# CTSB Cathepsin B in Macaca fascicularis

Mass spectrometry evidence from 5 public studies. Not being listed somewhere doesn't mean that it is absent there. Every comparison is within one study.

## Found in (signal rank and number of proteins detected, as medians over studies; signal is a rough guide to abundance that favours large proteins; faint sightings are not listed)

liver | #200 of 4300 (1 study)
cerebrospinal fluid | #110 of 640 (1 study)
spinal cord | #800 of 5200 (1 study)
cerebral cortex | #820 of 5300 (1 study)
sperm | #630 of 1500 (1 study)

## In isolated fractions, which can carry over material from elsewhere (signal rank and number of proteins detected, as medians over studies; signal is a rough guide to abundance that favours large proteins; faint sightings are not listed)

cerebral cortex, synaptosomes | #170 of 7900 (1 study)